== BCAL0179 Uncharacterized protein, Burkholderia cenocepacia [B4EEA4] ==

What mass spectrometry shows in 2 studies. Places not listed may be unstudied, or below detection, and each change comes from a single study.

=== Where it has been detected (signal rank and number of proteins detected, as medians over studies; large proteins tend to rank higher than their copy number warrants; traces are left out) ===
* cultured cells | no. 1600 of 3200 (2 studies, 1400 to 1900)

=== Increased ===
* pglL deletion vs wild type, in Burkholderia cenocepacia K56-2 cells: 1.7× (n=4)

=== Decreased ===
* pglL deletion vs wild type, in Burkholderia cenocepacia K56-2 whole cells grown in LB: quantified only in Wild type (n=5)
* pglL and OGC double deletion vs wild type, in Burkholderia cenocepacia K56-2 whole cells grown in LB: quantified only in Wild type (n=5)